**PX domain-containing protein (HS1BP3) in Gallus gallus [E1BWB7]**

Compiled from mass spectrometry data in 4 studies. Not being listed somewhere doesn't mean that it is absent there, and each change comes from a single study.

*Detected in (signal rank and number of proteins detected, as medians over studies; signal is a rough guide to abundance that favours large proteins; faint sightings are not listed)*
liver; rank 2500 of 5300 (1 study)

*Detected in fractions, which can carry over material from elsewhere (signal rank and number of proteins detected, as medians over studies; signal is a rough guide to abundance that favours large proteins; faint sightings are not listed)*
DT40 cells, chromatin; rank 72 of 4200 (1 study)

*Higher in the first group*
day 15 vs day 1 of chondrogenic culture, in chondrogenic micromass cultures from chicken embryonic limb bud chondroprogenitor cells: 3.7x (n=3)
day 6 vs day 1 of chondrogenic culture, in chondrogenic micromass cultures from chicken embryonic limb bud chondroprogenitor cells: 1.7x (n=3)

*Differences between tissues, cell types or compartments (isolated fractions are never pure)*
migrasomes (collagen) vs cell body, in Gallus gallus embryo cells: 1.4x lower (n=3)
migrasomes (trypsin) vs cell body, in Gallus gallus embryo cells: 1.7x lower (n=2)